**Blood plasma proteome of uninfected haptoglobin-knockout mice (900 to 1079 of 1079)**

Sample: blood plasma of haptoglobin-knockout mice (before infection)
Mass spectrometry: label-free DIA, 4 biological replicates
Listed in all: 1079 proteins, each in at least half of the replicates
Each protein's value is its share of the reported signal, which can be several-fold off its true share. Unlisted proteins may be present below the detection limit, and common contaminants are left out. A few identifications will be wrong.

Hnrnph1 (Heterogeneous nuclear ribonucleoprotein H) [1 ppm, detected in 3 of 4]
Parvb (Beta-parvin) [0.99 ppm, detected in 3 of 4]
Ptprf (Receptor-type tyrosine-protein phosphatase F) [0.99 ppm, detected in 3 of 4]
Ahsp (Alpha-hemoglobin-stabilizing protein) [0.98 ppm, detected in 2 of 4]
Hadhb (Trifunctional enzyme subunit beta, mitochondrial) [0.98 ppm, detected in 2 of 4]
Pafah1b1 (Platelet-activating factor acetylhydrolase IB subunit beta) [0.95 ppm]
Ykt6 (Synaptobrevin homolog YKT6) [0.94 ppm, detected in 3 of 4]
Cnn2 (Calponin-2) [0.94 ppm, detected in 2 of 4]
Nccrp1 (F-box only protein 50) [0.94 ppm, detected in 2 of 4]
Psme2 (Proteasome activator complex subunit 2) [0.94 ppm, detected in 2 of 4]
Fn3krp (Ketosamine-3-kinase) [0.94 ppm, detected in 3 of 4]
Pmm2 (Phosphomannomutase 2) [0.93 ppm, detected in 2 of 4]
Ube2o ((E3-independent) E2 ubiquitin-conjugating enzyme UBE2O) [0.93 ppm]
Creg1 (Protein CREG1) [0.93 ppm, detected in 2 of 4]
Pof1b (Protein POF1B) [0.92 ppm, detected in 2 of 4]
Ugdh (UDP-glucose 6-dehydrogenase) [0.92 ppm, detected in 3 of 4]
Mpo (Myeloperoxidase) [0.91 ppm, detected in 2 of 4]
Copa (Coatomer subunit alpha) [0.91 ppm, detected in 3 of 4]
Rars1 (Arginine--tRNA ligase, cytoplasmic) [0.89 ppm, detected in 2 of 4]
Igfbp6 (Insulin-like growth factor-binding protein 6) [0.88 ppm]
Ptpn6 (Tyrosine-protein phosphatase non-receptor type 6) [0.87 ppm, detected in 3 of 4]
Rpl8 (Large ribosomal subunit protein uL2) [0.86 ppm]
Psmd8 (26S proteasome non-ATPase regulatory subunit 8) [0.83 ppm, detected in 3 of 4]
Gnpda1 (Glucosamine-6-phosphate deaminase 1) [0.83 ppm, detected in 2 of 4]
Hnrnpd (Heterogeneous nuclear ribonucleoprotein D0) [0.82 ppm, detected in 2 of 4]
Tpp2 (Tripeptidyl-peptidase 2) [0.82 ppm, detected in 3 of 4]
Htra1 (Serine protease HTRA1) [0.81 ppm, detected in 3 of 4]
Arpc5l (Actin-related protein 2/3 complex subunit 5-like protein) [0.8 ppm, detected in 2 of 4]
Tppp3 (Tubulin polymerization-promoting protein family member 3) [0.8 ppm, detected in 3 of 4]
Eif3a (Eukaryotic translation initiation factor 3 subunit A) [0.8 ppm, detected in 3 of 4]
Skp1 (S-phase kinase-associated protein 1) [0.8 ppm, detected in 2 of 4]
Aars1 (Alanine--tRNA ligase, cytoplasmic) [0.75 ppm, detected in 3 of 4]
Cavin2 (Caveolae-associated protein 2) [0.74 ppm, detected in 2 of 4]
Plbd1 (Phospholipase B-like 1) [0.74 ppm, detected in 2 of 4]
Rpl12 (Large ribosomal subunit protein uL11) [0.73 ppm, detected in 3 of 4]
Hpcal1 (Hippocalcin-like protein 1) [0.72 ppm, detected in 2 of 4]
Epb41 (Protein 4.1) [0.71 ppm, detected in 2 of 4]
Apoa5 (Apolipoprotein A-V) [0.71 ppm, detected in 3 of 4]
Ehd4 (EH domain-containing protein 4) [0.71 ppm, detected in 3 of 4]
Rad23b (UV excision repair protein RAD23 homolog B) [0.71 ppm, detected in 2 of 4]
Rps11 (Small ribosomal subunit protein uS17) [0.71 ppm, detected in 3 of 4]
Tagln (Transgelin) [0.71 ppm, detected in 3 of 4]
Rps15a (Small ribosomal subunit protein uS8) [0.71 ppm, detected in 3 of 4]
Pkp3 (Plakophilin-3) [0.7 ppm, detected in 2 of 4]
Rap1b (Ras-related protein Rap-1b) [0.69 ppm, detected in 3 of 4]
Pkp1 (Plakophilin-1) [0.68 ppm, detected in 3 of 4]
Nars1 (Asparagine--tRNA ligase, cytoplasmic) [0.68 ppm, detected in 2 of 4]
Serpinb13 (Serpin B13) [0.68 ppm, detected in 2 of 4]
Igkv12-38 (Immunoglobulin kappa chain variable 12-38) [0.67 ppm, detected in 2 of 4]
Notch2 (Neurogenic locus notch homolog protein 2) [0.67 ppm, detected in 3 of 4]
Wdr77 (Methylosome protein WDR77) [0.66 ppm, detected in 3 of 4]
Pde5a (cGMP-specific 3',5'-cyclic phosphodiesterase) [0.66 ppm, detected in 3 of 4]
Lsp1 (Lymphocyte-specific protein 1) [0.66 ppm, detected in 2 of 4]
Nagk (N-acetyl-D-glucosamine kinase) [0.65 ppm, detected in 2 of 4]
Hnrnpc (Heterogeneous nuclear ribonucleoproteins C1/C2) [0.64 ppm, detected in 3 of 4]
Hspa9 (Stress-70 protein, mitochondrial) [0.64 ppm, detected in 3 of 4]
Gspt1 (Eukaryotic peptide chain release factor GTP-binding subunit ERF3A) [0.64 ppm]
Psmd12 (26S proteasome non-ATPase regulatory subunit 12) [0.64 ppm, detected in 3 of 4]
Srsf1 (Serine/arginine-rich splicing factor 1) [0.63 ppm, detected in 2 of 4]
Tnni3 (Troponin I, cardiac muscle) [0.63 ppm]
Rida (2-iminobutanoate/2-iminopropanoate deaminase) [0.63 ppm, detected in 2 of 4]
Ruvbl2 (RuvB-like 2) [0.63 ppm, detected in 2 of 4]
Bin2 (Bridging integrator 2) [0.61 ppm, detected in 2 of 4]
Rnpep (Aminopeptidase B) [0.6 ppm, detected in 2 of 4]
Ear2 (Eosinophil cationic protein 2) [0.59 ppm, detected in 2 of 4]
Pygl (Glycogen phosphorylase, liver form) [0.58 ppm, detected in 2 of 4]
Mmp8 (Neutrophil collagenase) [0.58 ppm, detected in 2 of 4]
Ddost (Dolichyl-diphosphooligosaccharide--protein glycosyltransferase 48 kDa subunit) [0.58 ppm, detected in 3 of 4]
Mapk14 (Mitogen-activated protein kinase 14) [0.58 ppm, detected in 2 of 4]
Rab5c (Ras-related protein Rab-5C) [0.58 ppm, detected in 3 of 4]
Lasp1 (LIM and SH3 domain protein 1) [0.58 ppm, detected in 3 of 4]
Carhsp1 (Calcium-regulated heat stable protein 1) [0.57 ppm, detected in 2 of 4]
Gp1bb (Platelet glycoprotein Ib beta chain) [0.57 ppm, detected in 2 of 4]
Ncf2 (Neutrophil cytosol factor 2) [0.57 ppm, detected in 2 of 4]
S100a3 (Protein S100-A3) [0.57 ppm, detected in 2 of 4]
Calm4 (Calmodulin-4) [0.55 ppm, detected in 3 of 4]
Hspa4l (Heat shock 70 kDa protein 4L) [0.54 ppm, detected in 2 of 4]
Obp1a (Odorant-binding protein 1a) [0.54 ppm, detected in 2 of 4]
Pls1 (Plastin-1) [0.53 ppm, detected in 2 of 4]
Sema4b (Semaphorin-4B) [0.53 ppm, detected in 3 of 4]
Nampt (Nicotinamide phosphoribosyltransferase) [0.52 ppm, detected in 3 of 4]
Rasa3 (Ras GTPase-activating protein 3) [0.52 ppm, detected in 2 of 4]
Myg1 (MYG1 exonuclease) [0.51 ppm, detected in 2 of 4]
Eif4g1 (Eukaryotic translation initiation factor 4 gamma 1) [0.51 ppm, detected in 3 of 4]
Rbbp4/Rbbp7 (Histone-binding protein RBBP4) [0.51 ppm, detected in 2 of 4]
Cse1l (Exportin-2) [0.51 ppm, detected in 3 of 4]
Hnrnpf (Heterogeneous nuclear ribonucleoprotein F) [0.5 ppm, detected in 3 of 4]
Eif1ax (Eukaryotic translation initiation factor 1A, X-chromosomal) [0.49 ppm, detected in 2 of 4]
Sptb (Spectrin beta chain, erythrocytic) [0.49 ppm, detected in 3 of 4]
Hnrnpab (Heterogeneous nuclear ribonucleoprotein A/B) [0.49 ppm, detected in 3 of 4]
Pak2 (Serine/threonine-protein kinase PAK 2) [0.48 ppm, detected in 2 of 4]
Mybpc3 (Myosin-binding protein C, cardiac-type) [0.48 ppm, detected in 3 of 4]
Spr (Sepiapterin reductase) [0.48 ppm, detected in 2 of 4]
Copb2 (Coatomer subunit beta') [0.47 ppm, detected in 2 of 4]
Rasgrp2 (RAS guanyl-releasing protein 2) [0.46 ppm, detected in 2 of 4]
Acaa2 (3-ketoacyl-CoA thiolase, mitochondrial) [0.45 ppm, detected in 2 of 4]
Cd9 (CD9 antigen) [0.44 ppm, detected in 2 of 4]
Ipo4 (Importin-4) [0.44 ppm, detected in 3 of 4]
Uchl3 (Ubiquitin carboxyl-terminal hydrolase isozyme L3) [0.44 ppm, detected in 2 of 4]
Acy1 (Aminoacylase-1) [0.44 ppm, detected in 2 of 4]
Urod (Uroporphyrinogen decarboxylase) [0.44 ppm, detected in 3 of 4]
Pitpna (Phosphatidylinositol transfer protein alpha isoform) [0.44 ppm, detected in 3 of 4]
Alox15 (Polyunsaturated fatty acid lipoxygenase ALOX15) [0.44 ppm, detected in 2 of 4]
Fkbp3 (Peptidyl-prolyl cis-trans isomerase FKBP3) [0.43 ppm, detected in 2 of 4]
Gnmt (Glycine N-methyltransferase) [0.43 ppm, detected in 3 of 4]
Chia (Acidic mammalian chitinase) [0.42 ppm, detected in 2 of 4]
Psph (Phosphoserine phosphatase) [0.41 ppm, detected in 2 of 4]
Anxa3 (Annexin A3) [0.41 ppm, detected in 2 of 4]
Cops4 (COP9 signalosome complex subunit 4) [0.41 ppm, detected in 2 of 4]
Prkcsh (Glucosidase 2 subunit beta) [0.4 ppm, detected in 2 of 4]
Glrx (Glutaredoxin-1) [0.39 ppm, detected in 2 of 4]
Ptpn11 (Tyrosine-protein phosphatase non-receptor type 11) [0.39 ppm, detected in 2 of 4]
Actbl2 (Beta-actin-like protein 2) [0.39 ppm, detected in 2 of 4]
Hmbs (Porphobilinogen deaminase) [0.39 ppm, detected in 2 of 4]
Tsnax (Translin-associated protein X) [0.38 ppm, detected in 2 of 4]
Naca (Nascent polypeptide-associated complex subunit alpha, muscle-specific form) [0.38 ppm, detected in 2 of 4]
Aprt (Adenine phosphoribosyltransferase) [0.37 ppm, detected in 2 of 4]
Snx12 (Sorting nexin-12) [0.37 ppm, detected in 2 of 4]
Ank1 (Ankyrin-1) [0.37 ppm, detected in 2 of 4]
Usp9x (Ubiquitin carboxyl-terminal hydrolase 9X) [0.37 ppm, detected in 2 of 4]
Myoc (Myocilin) [0.36 ppm, detected in 3 of 4]
Flnb (Filamin-B) [0.36 ppm, detected in 2 of 4]
Eif3f (Eukaryotic translation initiation factor 3 subunit F) [0.36 ppm, detected in 2 of 4]
Tgfb1 (Transforming growth factor beta-1 proprotein) [0.35 ppm, detected in 2 of 4]
Kif2a (Kinesin-like protein KIF2A) [0.35 ppm, detected in 2 of 4]
Pfn1 (Profilin-1) [0.34 ppm, detected in 3 of 4]
Guk1 (Guanylate kinase) [0.34 ppm, detected in 2 of 4]
Mtap (S-methyl-5'-thioadenosine phosphorylase) [0.33 ppm, detected in 2 of 4]
Cpne1 (Copine-1) [0.33 ppm, detected in 3 of 4]
Eif3b (Eukaryotic translation initiation factor 3 subunit B) [0.33 ppm, detected in 3 of 4]
Prmt1 (Protein arginine N-methyltransferase 1) [0.32 ppm, detected in 2 of 4]
Rpl9 (Large ribosomal subunit protein uL6) [0.32 ppm, detected in 3 of 4]
Sec14l2 (SEC14-like protein 2) [0.31 ppm, detected in 2 of 4]
Arrb1 (Beta-arrestin-1) [0.31 ppm, detected in 2 of 4]
Hnrnpr (Heterogeneous nuclear ribonucleoprotein R) [0.31 ppm, detected in 2 of 4]
Vars1 (Valine--tRNA ligase) [0.31 ppm, detected in 2 of 4]
Ahsa1 (Activator of 90 kDa heat shock protein ATPase homolog 1) [0.3 ppm, detected in 2 of 4]
Aqp1 (Aquaporin-1) [0.3 ppm, detected in 2 of 4]
Psmd4 (26S proteasome non-ATPase regulatory subunit 4) [0.3 ppm, detected in 2 of 4]
Pgm2l1 (Glucose 1,6-bisphosphate synthase) [0.3 ppm, detected in 2 of 4]
Ttc38 (Tetratricopeptide repeat protein 38) [0.3 ppm, detected in 2 of 4]
Stfa1 (Stefin-1) [0.3 ppm, detected in 2 of 4]
Plod1 (Procollagen-lysine,2-oxoglutarate 5-dioxygenase 1) [0.29 ppm, detected in 3 of 4]
Pdlim5 (PDZ and LIM domain protein 5) [0.29 ppm, detected in 2 of 4]
Hnrnpl (Heterogeneous nuclear ribonucleoprotein L) [0.29 ppm, detected in 2 of 4]
Sema3f (Semaphorin-3F) [0.29 ppm, detected in 2 of 4]
Mb (Myoglobin) [0.29 ppm, detected in 2 of 4]
Lamb1 (Laminin subunit beta-1) [0.29 ppm, detected in 2 of 4]
Coro1c (Coronin-1C) [0.28 ppm, detected in 2 of 4]
Twf1 (Twinfilin-1) [0.28 ppm, detected in 2 of 4]
Vps26a (Vacuolar protein sorting-associated protein 26A) [0.28 ppm, detected in 2 of 4]
Ada (Adenosine deaminase) [0.27 ppm, detected in 3 of 4]
Uba7 (Ubiquitin-like modifier-activating enzyme 7) [0.26 ppm, detected in 2 of 4]
Psat1 (Phosphoserine aminotransferase) [0.25 ppm, detected in 2 of 4]
Hyou1 (Hypoxia up-regulated protein 1) [0.24 ppm, detected in 3 of 4]
Prcp (Lysosomal Pro-X carboxypeptidase) [0.24 ppm, detected in 2 of 4]
Casp3 (Caspase-3) [0.24 ppm, detected in 2 of 4]
Septin11 (Septin-11) [0.23 ppm, detected in 3 of 4]
Yars1 (Tyrosine--tRNA ligase, cytoplasmic) [0.23 ppm, detected in 2 of 4]
Txndc5 (Thioredoxin domain-containing protein 5) [0.23 ppm, detected in 2 of 4]
Asl (Argininosuccinate lyase) [0.22 ppm, detected in 2 of 4]
Tsn (Translin) [0.2 ppm, detected in 3 of 4]
Phpt1 (14 kDa phosphohistidine phosphatase) [0.19 ppm, detected in 2 of 4]
Crisp1 (Cysteine-rich secretory protein 1) [0.18 ppm, detected in 2 of 4]
Phb1 (Prohibitin 1) [0.18 ppm, detected in 2 of 4]
Cd48 (CD48 antigen) [0.18 ppm, detected in 2 of 4]
Tnnt2 (Troponin T, cardiac muscle) [0.17 ppm, detected in 2 of 4]
Cryl1 (Lambda-crystallin homolog) [0.17 ppm, detected in 2 of 4]
Aldh7a1 (Alpha-aminoadipic semialdehyde dehydrogenase) [0.17 ppm, detected in 2 of 4]
Khsrp (Far upstream element-binding protein 2) [0.16 ppm, detected in 2 of 4]
Pdxk (Pyridoxal kinase) [0.15 ppm, detected in 2 of 4]
Aldh1a2 (Retinal dehydrogenase 2) [0.12 ppm, detected in 2 of 4]
Ogdh (2-oxoglutarate dehydrogenase complex component E1) [0.11 ppm, detected in 2 of 4]
Ipo9 (Importin-9) [0.11 ppm, detected in 2 of 4]
Eif3g (Eukaryotic translation initiation factor 3 subunit G) [0.097 ppm, detected in 2 of 4]
Arcn1 (Coatomer subunit delta) [0.095 ppm, detected in 2 of 4]
Lars1 (Leucine--tRNA ligase, cytoplasmic) [0.088 ppm, detected in 2 of 4]
Rab27b (Ras-related protein Rab-27B) [0.084 ppm, detected in 2 of 4]
Atp6v1b2 (V-type proton ATPase subunit B, brain isoform) [0.08 ppm, detected in 2 of 4]
Atp2a2 (Sarcoplasmic/endoplasmic reticulum calcium ATPase 2) [0.07 ppm, detected in 2 of 4]